SET, Uncharacterized protein in Canis lupus

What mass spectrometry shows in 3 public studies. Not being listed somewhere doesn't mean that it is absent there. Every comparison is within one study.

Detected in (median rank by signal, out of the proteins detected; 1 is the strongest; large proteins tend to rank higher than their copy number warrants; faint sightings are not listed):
- endothelial colony-forming cells	no. 370 of 7200 (1 study)
- mammary tumor	no. 1300 of 2000 (1 study)

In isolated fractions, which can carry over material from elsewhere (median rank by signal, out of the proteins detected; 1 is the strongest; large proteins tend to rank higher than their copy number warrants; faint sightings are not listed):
- cecum, mucus	no. 370 of 2700 (1 study)
- distal colon, mucus	no. 510 of 3600 (1 study)
- jejunum, mucus	no. 580 of 3500 (1 study)
- proximal colon, mucus	no. 580 of 3200 (1 study)
- duodenum, mucus	no. 620 of 3300 (1 study)
- ileum, mucus	no. 610 of 3100 (1 study)